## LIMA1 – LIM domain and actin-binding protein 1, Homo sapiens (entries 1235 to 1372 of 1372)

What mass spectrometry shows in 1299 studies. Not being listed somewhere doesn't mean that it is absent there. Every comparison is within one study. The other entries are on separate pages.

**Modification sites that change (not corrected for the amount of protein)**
S490 phosphorylation (Q9UHB6): human MCF7 breast cancer cells; long-term estrogen-deprived (LTED) vs parental, both serum-starved and unstimulated: 3.7-fold higher (n=3)
S490 phosphorylation (Q9UHB6): human MCF7 breast cancer cells; tamoxifen-resistant (TAMR) vs parental, both serum-starved and unstimulated: 3.8-fold higher (n=3)
S490 phosphorylation (Q9UHB6): human MIA PaCa-2 pancreatic cancer cells grown in 3D ultra-low adherence culture; ARS-1620 (24 h) vs DMSO: 3-fold lower (n=3)
S490 phosphorylation (Q9UHB6): human MIA PaCa-2 pancreatic cancer cells; MRTX1257 (24 h) vs DMSO: 1.3-fold lower (n=4)
S490 phosphorylation (Q9UHB6): human OVCAR5 ovarian cancer cells; cisplatin for 24 h vs untreated, V5 control cells: 1.5-fold lower (n=4)
S490 phosphorylation (Q9UHB6): human OVCAR5 ovarian cancer cells; cisplatin for 24 h vs untreated, V5-CT45 cells: 1.9-fold lower (n=4)
S490 phosphorylation (Q9UHB6): human RPE1 epithelial cells; DYRK1B-SFB overexpression (doxycycline, 36 h) vs DYRK1B control line: 1.7-fold higher (n=2)
S490 phosphorylation (Q9UHB6): human RPE-1 retinal pigment epithelial cells; DYRK1A(WT)-SFB overexpression vs parental: 2.6-fold higher (n=4)
S490 phosphorylation (Q9UHB6): human RPE-1 retinal pigment epithelial cells; kinase-dead DYRK1A(K188R)-SFB vs wild-type DYRK1A-SFB overexpression: 2.5-fold lower (n=4)
S490 phosphorylation (Q9UHB6): differentiated human SGBS adipocytes at day 12 vs human SGBS preadipocytes; differentiated adipocytes (solvent) vs preadipocytes: 2.4-fold lower (n=4)
S490 phosphorylation (Q9UHB6): human pluripotent stem cells differentiating into cerebral organoids; 4 days vs 0 min of differentiation: 1.3-fold lower (n=4)
S490 phosphorylation (Q9UHB6): CMAS knockout THP-1 macrophages stimulated with LPS; lipid-tethered Siglec-9 glycopolypeptide vs vehicle, both with LPS for 5 min: 1.5-fold higher (n=3)
S490 phosphorylation (Q9UHB6): human U251 glioblastoma cells; 10 µM L41 (72 h) vs untreated: 1.7-fold lower (n=4)
S507 phosphorylation (Q9UHB6): human HaCaT cells; 10% serum (10 min) vs untreated: 3.8-fold higher (n=4)
S507 phosphorylation (Q9UHB6): human PANC-1 pancreatic carcinoma cells; vvDD-IL2 vaccinia virus infection vs mock: 1.9-fold higher (n=4)
S507 phosphorylation (Q9UHB6): human pancreatic ductal adenocarcinoma cells; copanlisib plus subasumstat (24 h) vs vehicle control (24 h): 1.6-fold lower (n=3)
S507 phosphorylation (Q9UHB6): human RPE-1 retinal pigment epithelial cells; DYRK1A(WT)-SFB overexpression vs parental: 1.5-fold higher (n=4)
S507 phosphorylation (Q9UHB6): human RPE-1 retinal pigment epithelial cells; kinase-dead DYRK1A(K188R)-SFB vs wild-type DYRK1A-SFB overexpression: 1.6-fold lower (n=4)
S513 phosphorylation (Q9UHB6): human PANC-1 pancreatic carcinoma cells; vvDD-IL2 vaccinia virus infection vs mock: 6.1-fold higher (n=4)
S514 phosphorylation (Q9UHB6): human PANC-1 pancreatic carcinoma cells; vvDD-IL2 vaccinia virus infection vs mock: 6.8-fold higher (n=4)
S543 phosphorylation (Q9UHB6): human PANC-1 pancreatic carcinoma cells; vvDD-IL2 vaccinia virus infection vs mock: 1.6-fold higher (n=4)
S583 phosphorylation (Q9UHB6): human retinal pigment epithelial cells; USP7 inhibitor (2 h) vs untreated: 1.7-fold higher (n=3)
S583 phosphorylation (Q9UHB6): human retinal pigment epithelial cells; USP7 inhibitor (4 h) vs untreated: 1.8-fold higher (n=2)
S583 phosphorylation (Q9UHB6): human retinal pigment epithelial cells; okadaic acid vs untreated: 1.5-fold higher (n=3)
S596 phosphorylation (Q9UHB6): human BT-474 cells; 10% serum (10 min) vs untreated: 20-fold lower (n=4)
S596 phosphorylation (Q9UHB6): human cardiac myocytes (HCM) in culture; 10% serum (10 min) vs untreated: 1.8-fold lower (n=4)
S601 phosphorylation (Q9UHB6): human BL-2 Burkitt lymphoma cells; 30 min anti-IgM stimulation vs unstimulated, both with DMSO solvent: 1.8-fold higher (n=2)
S601 phosphorylation (Q9UHB6): human DLD-1 cells; 10% serum (10 min) vs untreated: 11-fold lower (n=4)
S601 phosphorylation (Q9UHB6): human MIA PaCa-2 cells; 10% serum (10 min) vs untreated: 39-fold lower (n=4)
S604 phosphorylation (Q9UHB6): human BL-2 Burkitt lymphoma cells; 30 min anti-IgM stimulation vs unstimulated, both with DMSO solvent: 2.1-fold higher (n=2)
S604 phosphorylation (Q9UHB6): human cardiac myocytes (HCM) in culture; 10% serum (10 min) vs untreated: 3.3-fold higher (n=4)
S604 phosphorylation (Q9UHB6): human DLD-1 cells; 10% serum (10 min) vs untreated: 1.6-fold higher (n=4)
S604 phosphorylation (Q9UHB6): human HMEC-1 microvascular endothelial cells; cardiac progenitor cell EVs (30 min) vs PBS: 2.2-fold higher (n=3)
S604 phosphorylation (Q9UHB6): human HMEC-1 microvascular endothelial cells; calcium ionophore-derived EVs (30 min) vs PBS: 2.2-fold lower (n=3)
S604 phosphorylation (Q9UHB6): human ML-1 cells; 10% serum (10 min) vs untreated: 2.1-fold higher (n=4)
S604 phosphorylation (Q9UHB6): human PANC-1 pancreatic carcinoma cells; vvDD-IL2 vaccinia virus infection vs mock: 1.3-fold higher (n=4)
S609 phosphorylation (Q9UHB6): human 59M ovarian cancer cells; CT45 siRNA vs control siRNA, untreated: 1.8-fold lower (n=4)
S609 phosphorylation (Q9UHB6): human NCI-H358 lung cancer cells; MRTX1257 (24 h) vs DMSO: 1.3-fold higher (n=4)
S609 phosphorylation (Q9UHB6): human HMEC-1 microvascular endothelial cells; cardiac progenitor cell EVs (30 min) vs PBS: 2-fold higher (n=3)
S609 phosphorylation (Q9UHB6): human HMEC-1 microvascular endothelial cells; calcium ionophore-derived EVs (30 min) vs PBS: 1.6-fold lower (n=3)
S609 phosphorylation (Q9UHB6): human MCF7 breast cancer cells; long-term estrogen-deprived (LTED) vs parental, both serum-starved and unstimulated: 3.7-fold higher (n=3)
S609 phosphorylation (Q9UHB6): human MCF7 breast cancer cells; tamoxifen-resistant (TAMR) vs parental, both serum-starved and unstimulated: 3.4-fold higher (n=3)
S609 phosphorylation (Q9UHB6): human OVCAR5 ovarian cancer cells; cisplatin for 24 h vs untreated, V5 control cells: 1.8-fold lower (n=4)
S609 phosphorylation (Q9UHB6): human OVCAR5 ovarian cancer cells; cisplatin for 24 h vs untreated, V5-CT45 cells: 2.4-fold lower (n=4)
S609 phosphorylation (Q9UHB6): human pancreatic ductal adenocarcinoma cells; copanlisib (24 h) vs vehicle control (24 h): 2-fold lower (n=3)
S609 phosphorylation (Q9UHB6): human pancreatic ductal adenocarcinoma cells; copanlisib plus subasumstat (24 h) vs vehicle control (24 h): 2-fold lower (n=3)
S609 phosphorylation (Q9UHB6): human retinal pigment epithelial cells; USP7 inhibitor (4 h) vs untreated: 1.3-fold lower (n=2)
S609 phosphorylation (Q9UHB6): human retinal pigment epithelial cells; okadaic acid vs untreated: 1.4-fold lower (n=3)
S609 phosphorylation (Q9UHB6): human RPE1 epithelial cells; DYRK1B-SFB overexpression (doxycycline, 36 h) vs DYRK1B control line: 1.5-fold higher (n=2)
S609 phosphorylation (Q9UHB6): human RPE-1 retinal pigment epithelial cells; DYRK1A(WT)-SFB overexpression vs parental: 1.9-fold higher (n=4)
S609 phosphorylation (Q9UHB6): human RPE-1 retinal pigment epithelial cells; kinase-dead DYRK1A(K188R)-SFB vs wild-type DYRK1A-SFB overexpression: 1.7-fold lower (n=4)
S609 phosphorylation (Q9UHB6): human skin-derived mast cells cultured from skin; SCF (8 min) vs untreated: 1.9-fold lower (n=3)
S609 phosphorylation (Q9UHB6): human skin-derived mast cells cultured from foreskin tissue; SCF (8 min) vs untreated: 1.9-fold lower (n=3)
S61 phosphorylation (Q9UHB6): human HaCaT cells; 10% serum (10 min) vs untreated: 7.8-fold higher (n=4)
S61 phosphorylation (Q9UHB6): human OVCAR5 ovarian cancer cells; cisplatin for 24 h vs untreated, V5 control cells: 3.3-fold lower (n=4)
S617 phosphorylation (Q9UHB6): human A549 cells; HBSS starvation (1 h) vs fed DMEM: 3.4-fold higher (n=6)
S617 phosphorylation (Q9UHB6): human ACHN kidney cancer cells with RICTOR shRNA vs human ACHN kidney cancer cells with scrambled shRNA; RICTOR shRNA vs scrambled shRNA, both not irradiated: 3.4-fold higher (n=4)
S617 phosphorylation (Q9UHB6): washed blood platelets from healthy adult volunteers; CRP-XL (10 µg/ml, 5 min) vs resting: 3.7-fold higher (n=5)
S617 phosphorylation (Q9UHB6): human BT-474 cells; 10% serum (10 min) vs untreated: 2.7-fold lower (n=4)
S617 phosphorylation (Q9UHB6): human HMEC-1 microvascular endothelial cells; cardiac progenitor cell EVs (30 min) vs PBS: 1.9-fold lower (n=3)
S617 phosphorylation (Q9UHB6): human OVCAR5 ovarian cancer cells; cisplatin for 24 h vs untreated, V5 control cells: quantified only in V5 untreated (n=4)
S617 phosphorylation (Q9UHB6): human retinal pigment epithelial cells; USP7 inhibitor (2 h) vs untreated: 1.4-fold higher (n=3)
S617 phosphorylation (Q9UHB6): human retinal pigment epithelial cells; USP7 inhibitor (4 h) vs untreated: 1.8-fold higher (n=2)
S617 phosphorylation (Q9UHB6): human retinal pigment epithelial cells; okadaic acid vs untreated: 1.6-fold higher (n=3)
S617 phosphorylation (Q9UHB6): human RPE-1 retinal pigment epithelial cells; DYRK1A(WT)-SFB overexpression vs parental: 3.3-fold higher (n=4)
S617 phosphorylation (Q9UHB6): human RPE-1 retinal pigment epithelial cells; kinase-dead DYRK1A(K188R)-SFB vs wild-type DYRK1A-SFB overexpression: 2.9-fold lower (n=4)
S617 phosphorylation (Q9UHB6): differentiated human SGBS adipocytes at day 12; 2 µM rosiglitazone vs solvent control: 2.7-fold lower (n=4)
S617 phosphorylation (Q9UHB6): differentiated human SGBS adipocytes at day 12 vs human SGBS preadipocytes; differentiated adipocytes (solvent) vs preadipocytes: 1.9-fold higher (n=4)
S619 phosphorylation (Q9UHB6): human RPE-1 retinal pigment epithelial cells; DYRK1A(WT)-SFB overexpression vs parental: 3.9-fold higher (n=4)
S619 phosphorylation (Q9UHB6): human RPE-1 retinal pigment epithelial cells; kinase-dead DYRK1A(K188R)-SFB vs wild-type DYRK1A-SFB overexpression: 3.3-fold lower (n=4)
S658 phosphorylation (Q9UHB6): human PANC-1 pancreatic carcinoma cells; vvDD-IL2 vaccinia virus infection vs mock: 1.7-fold higher (n=4)
S671 phosphorylation (Q9UHB6): human PANC-1 pancreatic carcinoma cells; vvDD-IL2 vaccinia virus infection vs mock: 1.6-fold higher (n=4)
S686 phosphorylation (Q9UHB6): human 59M ovarian cancer cells; CT45 siRNA vs control siRNA, untreated: 2.9-fold lower (n=4)
S686 phosphorylation (Q9UHB6): human ACHN kidney cancer cells with RICTOR shRNA vs human ACHN kidney cancer cells with scrambled shRNA; RICTOR shRNA vs scrambled shRNA, both after ionizing irradiation: 12-fold higher (n=4)
S686 phosphorylation (Q9UHB6): washed blood platelets from healthy adult volunteers; CRP-XL (10 µg/ml, 5 min) vs resting: 1.4-fold lower (n=5)
S686 phosphorylation (Q9UHB6): human NCI-H358 lung cancer cells; MRTX1257 (24 h) vs DMSO: 1.5-fold higher (n=4)
S686 phosphorylation (Q9UHB6): human foreskin fibroblast HFF-1 cells; monkeypox virus infection (24 h) vs mock: 3.4-fold lower (n=5)
S686 phosphorylation (Q9UHB6): mononuclear cells from acute myeloid leukemia patient blood, snap-frozen; overnight delay vs direct processing, both snap-frozen: 2.5-fold lower (n=2)
S686 phosphorylation (Q9UHB6): human MCF7 breast cancer cells; long-term estrogen-deprived (LTED) vs parental, both serum-starved and unstimulated: 3.1-fold higher (n=3)
S686 phosphorylation (Q9UHB6): human MCF7 breast cancer cells; tamoxifen-resistant (TAMR) vs parental, both serum-starved and unstimulated: 4.2-fold higher (n=3)
S686 phosphorylation (Q9UHB6): human retinal pigment epithelial cells; okadaic acid vs untreated: 1.9-fold lower (n=3)
S686 phosphorylation (Q9UHB6): human RPE1 epithelial cells; DYRK1B-SFB overexpression (doxycycline, 36 h) vs DYRK1B control line: 1.5-fold higher (n=2)
S686 phosphorylation (Q9UHB6): human RPE-1 retinal pigment epithelial cells; DYRK1A(WT)-SFB overexpression vs parental: 2.6-fold higher (n=4)
S686 phosphorylation (Q9UHB6): human RPE-1 retinal pigment epithelial cells; kinase-dead DYRK1A(K188R)-SFB vs wild-type DYRK1A-SFB overexpression: 2.7-fold lower (n=4)
S686 phosphorylation (Q9UHB6): differentiated human SGBS adipocytes at day 12 vs human SGBS preadipocytes; differentiated adipocytes (solvent) vs preadipocytes: 2.5-fold lower (n=4)
S686 phosphorylation (Q9UHB6): human U251 glioblastoma cells; 10 µM L41 (72 h) vs untreated: 1.6-fold lower (n=4)
S692 phosphorylation (Q9UHB6): human pancreatic ductal adenocarcinoma cells; copanlisib (24 h) vs vehicle control (24 h): 1.6-fold lower (n=3)
S692 phosphorylation (Q9UHB6): human pancreatic ductal adenocarcinoma cells; copanlisib plus subasumstat (24 h) vs vehicle control (24 h): 1.6-fold lower (n=3)
S692 phosphorylation (Q9UHB6): human U251 glioblastoma cells; 10 µM ALGERNON (72 h) vs untreated: 1.7-fold higher (n=4)
S698 phosphorylation (Q9UHB6): human 59M ovarian cancer cells; CT45 siRNA vs control siRNA, untreated: 1.8-fold lower (n=4)
S698 phosphorylation (Q9UHB6): human 59M ovarian cancer cells; CT45 siRNA vs control siRNA, carboplatin: 1.8-fold lower (n=4)
S698 phosphorylation (Q9UHB6): human BL-2 Burkitt lymphoma cells; 30 min anti-IgM stimulation vs unstimulated, both with DMSO solvent: 1.5-fold higher (n=2)
S698 phosphorylation (Q9UHB6): human Jurkat T cells; activation for 6 h vs unstimulated: 2.4-fold higher (n=3)
S698 phosphorylation (Q9UHB6): human Jurkat T cells; activation for 18 h vs unstimulated: 1.8-fold higher (n=3)
S698 phosphorylation (Q9UHB6): human MIA PaCa-2 pancreatic cancer cells; MRTX1257 (24 h) vs DMSO: 1.4-fold lower (n=4)
S698 phosphorylation (Q9UHB6): human OVCAR5 ovarian cancer cells; cisplatin for 24 h vs untreated, V5 control cells: 3.3-fold lower (n=4)
S698 phosphorylation (Q9UHB6): human OVCAR5 ovarian cancer cells; cisplatin for 24 h vs untreated, V5-CT45 cells: 2.4-fold lower (n=4)
S698 phosphorylation (Q9UHB6): human RPE-1 retinal pigment epithelial cells; DYRK1A(WT)-SFB overexpression vs parental: 2.4-fold higher (n=4)
S698 phosphorylation (Q9UHB6): human RPE-1 retinal pigment epithelial cells; kinase-dead DYRK1A(K188R)-SFB vs wild-type DYRK1A-SFB overexpression: 2-fold lower (n=4)
S698 phosphorylation (Q9UHB6): human skin-derived mast cells cultured from skin; SCF (8 min) vs untreated: quantified only in SCF 8 min (n=3)
S698 phosphorylation (Q9UHB6): human skin-derived mast cells cultured from foreskin tissue; SCF (8 min) vs untreated: quantified only in SCF 8 min (n=3)
S698 phosphorylation (Q9UHB6): human pluripotent stem cells differentiating into cerebral organoids; 4 days vs 0 min of differentiation: 1.5-fold lower (n=4)
S698 phosphorylation (Q9UHB6): human pluripotent stem cells differentiating into cerebral organoids; 8 days vs 0 min of differentiation: 1.6-fold lower (n=4)
S698 phosphorylation (Q9UHB6): human SW837 colorectal cancer cells; MRTX1257 (24 h) vs DMSO: 1.3-fold lower (n=4)
S698 phosphorylation (Q9UHB6): CMAS knockout THP-1 macrophages stimulated with LPS; lipid-tethered Siglec-9 glycopolypeptide vs vehicle, both with LPS for 5 min: 1.7-fold higher (n=3)
S698 phosphorylation (Q9UHB6): human U251 glioblastoma cells; 10 µM L41 (72 h) vs untreated: 2.2-fold lower (n=4)
S704 phosphorylation (Q9UHB6): human PANC-1 pancreatic carcinoma cells; vvDD-IL2 vaccinia virus infection vs mock: 1.6-fold higher (n=4)
S704 phosphorylation (Q9UHB6): differentiated human SGBS adipocytes at day 12; 2 µM rosiglitazone vs solvent control: 5.1-fold higher (n=4)
S709 phosphorylation (Q9UHB6): human cardiac myocytes (HCM) in culture; 10% serum (10 min) vs untreated: 31-fold lower (n=4)
S709 phosphorylation (Q9UHB6): human PANC-1 pancreatic carcinoma cells; vvDD-IL2 vaccinia virus infection vs mock: 1.4-fold lower (n=4)
S726 phosphorylation (Q9UHB6): human A549 cells; HBSS starvation (1 h) vs fed DMEM: 1.9-fold higher (n=6)
S726 phosphorylation (Q9UHB6): human BL-2 Burkitt lymphoma cells; 30 min anti-IgM stimulation vs unstimulated, both with DMSO solvent: 1.3-fold lower (n=2)
S726 phosphorylation (Q9UHB6): human MIA PaCa-2 pancreatic cancer cells; MRTX1257 (24 h) vs DMSO: 2.3-fold higher (n=4)
S726 phosphorylation (Q9UHB6): human OVCAR5 ovarian cancer cells; cisplatin for 24 h vs untreated, V5 control cells: 2.7-fold lower (n=4)
S726 phosphorylation (Q9UHB6): human OVCAR5 ovarian cancer cells; cisplatin for 24 h vs untreated, V5-CT45 cells: 3.7-fold lower (n=4)
S726 phosphorylation (Q9UHB6): human pancreatic ductal adenocarcinoma cells; copanlisib (24 h) vs vehicle control (24 h): 2.7-fold lower (n=3)
S726 phosphorylation (Q9UHB6): human pancreatic ductal adenocarcinoma cells; copanlisib plus subasumstat (24 h) vs vehicle control (24 h): 2.6-fold lower (n=3)
S726 phosphorylation (Q9UHB6): differentiated human SGBS adipocytes at day 12; 2 µM rosiglitazone vs solvent control: 4.9-fold higher (n=4)
S741 phosphorylation (Q9UHB6): washed blood platelets from healthy adult volunteers; CRP-XL (10 µg/ml, 5 min) vs resting: 1.9-fold higher (n=5)
S741 phosphorylation (Q9UHB6): human cardiac myocytes (HCM) in culture; 10% serum (10 min) vs untreated: 1.9-fold higher (n=4)
S741 phosphorylation (Q9UHB6): human HaCaT cells; 10% serum (10 min) vs untreated: 2.1-fold higher (n=4)
S741 phosphorylation (Q9UHB6): human HCT116 cells; Salmonella infection (30 min) vs uninfected: 3.1-fold higher (n=3)
S741 phosphorylation (Q9UHB6): human HCT116 cells; Salmonella infection (2 h) vs uninfected: 3.1-fold higher (n=3)
S741 phosphorylation (Q9UHB6): human OVCAR5 ovarian cancer cells; cisplatin for 24 h vs untreated, V5-CT45 cells: 2.4-fold lower (n=4)
S741 phosphorylation (Q9UHB6): human PANC-1 pancreatic carcinoma cells; vvDD-IL2 vaccinia virus infection vs mock: 1.8-fold higher (n=4)
S93 phosphorylation (Q9UHB6): human DLD-1 cells; 10% serum (10 min) vs untreated: 11-fold lower (n=4)
T337 phosphorylation (Q9UHB6): human RPE-1 retinal pigment epithelial cells; DYRK1A(WT)-SFB overexpression vs parental: 7.6-fold higher (n=4)
T337 phosphorylation (Q9UHB6): human RPE-1 retinal pigment epithelial cells; kinase-dead DYRK1A(K188R)-SFB vs wild-type DYRK1A-SFB overexpression: 5-fold lower (n=4)
T57 phosphorylation (Q9UHB6): human 59M ovarian cancer cells; CT45 siRNA vs control siRNA, untreated: 1.7-fold lower (n=4)
T57 phosphorylation (Q9UHB6): human cardiac myocytes (HCM) in culture; 10% serum (10 min) vs untreated: 2.8-fold higher (n=4)
T57 phosphorylation (Q9UHB6): human HaCaT cells; 10% serum (10 min) vs untreated: 4.2-fold higher (n=4)
T57 phosphorylation (Q9UHB6): human ML-1 cells; 10% serum (10 min) vs untreated: 4.7-fold higher (n=4)
T57 phosphorylation (Q9UHB6): differentiated human SGBS adipocytes at day 12; 2 µM rosiglitazone vs solvent control: 8.2-fold higher (n=4)
T57 phosphorylation (Q9UHB6): human SW-480 colorectal adenocarcinoma cells; LB-100 (4 µM, 12 h) vs untreated: 8.3-fold higher (n=4)
T600 phosphorylation (Q9UHB6): human BL-2 Burkitt lymphoma cells; 30 min anti-IgM stimulation vs unstimulated, both with DMSO solvent: 2.1-fold higher (n=2)
T68 phosphorylation (Q9UHB6): human PANC-1 pancreatic carcinoma cells; vvDD-IL2 vaccinia virus infection vs mock: 1.8-fold higher (n=4)
Y190 phosphorylation (Q9UHB6): human K562 chronic myeloid leukemia cells and their imatinib-resistant derivative ImR; imatinib vs untreated in K562: 4.2-fold lower (n=4)
Y229 phosphorylation (Q9UHB6): human HaCaT cells; 10% serum (10 min) vs untreated: 110-fold lower (n=4)